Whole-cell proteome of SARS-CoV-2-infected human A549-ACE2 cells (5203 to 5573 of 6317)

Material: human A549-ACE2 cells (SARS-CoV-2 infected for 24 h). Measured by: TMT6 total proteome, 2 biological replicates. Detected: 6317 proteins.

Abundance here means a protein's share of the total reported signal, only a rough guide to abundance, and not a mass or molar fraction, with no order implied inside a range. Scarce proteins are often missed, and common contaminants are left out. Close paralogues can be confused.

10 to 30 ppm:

- A0A0B4J2A0, FGGY_N domain-containing protein
- A0A1B0GVI7, Aryl hydrocarbon receptor
- A0A3B3ITR4
- AAR2
- ABHD14B
- ABHD17B
- ABITRAM
- ABRAXAS2
- ACOT13
- ACOT8
- ACP6
- ACTR6
- ADCY3
- ADSS1
- AGA
- AGFG2
- AKTIP
- ALG11
- ALG14
- ALG6
- AMACR
- AMD1
- ANAPC10
- ANKIB1
- ANKRD40
- ANKRD54
- AP1S2
- ARL6IP4
- ARMH3
- ATM
- ATP11B
- ATP6V0C
- BAG1
- BAZ2B
- BEND3
- BICD1
- BIN3
- BPGM
- BRF1
- BRMS1L
- BTBD1
- BTBD2
- BUB1
- BUD31
- C18orf32
- C1orf174
- C2orf69
- CAMKK2
- CBX4
- CCDC14
- CCDC174
- CCNC
- CCNYL1
- CDC42EP1
- CDC45
- CDH2
- CDK8
- CELSR1
- CENPQ
- CENPU
- CEP44
- CEP78
- CHDH
- CHMP4C
- CIAO2A
- CIR1
- CLCN7
- CLDND1
- CLNS1A
- CLTB
- CNBP
- CNTNAP3
- COL4A2
- COQ3
- COQ8A
- CP
- CPSF4
- CROCC
- CRYL1
- CUEDC1
- CYLD
- DAB2IP
- DDTL
- DEGS1
- DGKZ
- DHRS13
- DHTKD1
- DHX40
- DOCK6
- DPH6
- DPYSL5
- DSCC1
- DTD1
- EAPP
- ENDOG
- EPHX2
- ERBB2
- ETV6
- EXT2
- EXTL3
- EYA3
- FBRS
- FBXO11
- FBXO38
- FBXW9
- FILIP1
- FLRT3
- FOXJ3
- FRAS1
- GALNS
- GATAD1
- GEMIN8
- GET1-SH3BGR
- GGNBP2
- GID4
- GK
- GMIP
- GNB2
- GORAB
- GRK6
- GTF3A
- GTPBP1
- GTPBP8
- H7C1Q1
- HAUS1
- hCG_1984214
- hCG_2039566
- HDAC7
- HELB
- HINT2
- HNF1B
- HNF4A
- HOMER3
- HPS5
- HSD17B8
- ICE1
- IFT52
- IFT88
- IGSF8
- INO80C
- IQSEC1
- IRF3
- IRS1
- ITFG2
- ITPA
- KANSL1
- KAT5
- KCNAB2
- KDM1B
- KDM5C
- KIFAP3
- KIRREL1
- KLHL11
- KLHL22
- KMT2B
- L3MBTL2
- LAGE3
- LGMN
- LGR4
- LIPA
- LMF1
- LONP2
- LRRC41
- LRRC8D
- LTBR
- LXN
- MAN1A2
- MBD1
- MBLAC2
- MCRS1
- MECP2
- METTL1
- MIB1
- MIEF1
- MIS18A
- MON1B
- MRPL34
- MSL1
- MSL3
- MT-ND5
- MTHFSD
- MYO1F
- NAA40
- NADK
- NAGPA
- NANP
- NBEAL1
- NDST1
- NDUFB8
- NEU1
- NFIB
- NFKBIB
- NFYC
- NIPA1
- NKIRAS1
- NOL4L
- NRM
- NSD1
- NTHL1
- NTS
- NUBP2
- NUDT11
- NUDT2
- OARD1
- OMA1
- OSBPL2
- PANK2
- PARD6G
- PBX1
- PCLAF
- PDCD6
- PDK3
- PDSS1
- PDXP
- PEX16
- PFDN6
- PI4K2B
- PIAS1
- PIGG
- PLBD2
- PLEKHF2
- POGK
- POLE2
- POLR2G
- POLR3H
- POP5
- POP7
- POT1
- PPP1R2
- PPP1R9A
- PRKAB1
- PRKAR1B
- PSEN2
- PSMC3IP
- PTEN
- PTGR3
- PTPN13
- PURB
- PUS10
- PYCARD
- R3HCC1
- RAB15
- RAB3B
- RAD54B
- RAMACL
- RANBP6
- RAPGEF2
- RASA2
- RC3H1
- RECQL4
- RELB
- RFX1
- RFX7
- RGPD8
- RHOT1
- RIC1
- RIC8B
- RINT1
- RMND5A
- RNF10
- RNF169
- RNF216
- RNF220
- RNF41
- RRP36
- RSBN1
- RSF1
- RSRC1
- RXRA
- RXYLT1
- SCD5
- SDC2
- SDHAF1
- SEC61A2
- SELENOO
- SF3B4
- SFT2D2
- SGF29
- SKA2
- SLC12A6
- SLC22A5
- SLC25A15
- SLC29A2
- SLC30A9
- SLC5A6
- SLC9A6
- SNX33
- SOGA3
- SORL1
- SORT1
- SPC24
- SPNS1
- SPOUT1
- ST7
- STARD3
- STEAP1
- STEAP2
- STX17
- SUMO2
- SUPT7L
- SYNJ1
- TAB2
- TAF5
- TAF5L
- TAF9
- TAGLN
- TAMM41
- TBCK
- TDRD7
- TDRP
- TECPR2
- TEP1
- TEPSIN
- TESC
- TGFB1
- THTPA
- TIMM23
- TMEM131
- TMEM160
- TMEM165
- TMEM177
- TMEM185B
- TMEM19
- TMEM208
- TMEM223
- TMEM267
- TMEM41A
- TMEM63B
- TMSB10
- TPBG
- TPPP3
- TRAPPC6B
- TRIM9
- TRIML2
- TRMT10A
- TRMT2A
- TRPM7
- TSR2
- TUBA1C
- TUBB4A
- TXNDC11
- TXNDC12
- TXNDC17
- TYMP
- TYSND1
- TYW3
- TYW5
- UAP1L1
- UBE2A
- UBTD2
- UGT1A9
- UPRT
- USP43
- VAMP4
- VPS37A
- VRK3
- WASHC2A
- WDR35
- WDR45
- WDR7
- YES1
- YIF1B
- ZBTB38
- ZDHHC13
- ZDHHC7
- ZFP36L2
- ZMYM1
- ZNF106
- ZNF24
- ZNF277
- ZNF384